== PHF20L1 PHD finger protein 20-like protein 1 in Gallus gallus ==

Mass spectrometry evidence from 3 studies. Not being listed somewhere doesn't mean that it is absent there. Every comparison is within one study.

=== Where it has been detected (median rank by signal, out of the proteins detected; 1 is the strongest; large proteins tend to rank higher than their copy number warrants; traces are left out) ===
• bursa of Fabricius (Gallus gallus with Reticuloendotheliosis virus)  #2800 of 5600 (1 study)
• DT40 cells  #3700 of 6100 (1 study)

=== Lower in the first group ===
• day 6 vs day 1 of chondrogenic culture, in chondrogenic micromass cultures from chicken embryonic limb bud chondroprogenitor cells: quantified only in Day 1 (n=3)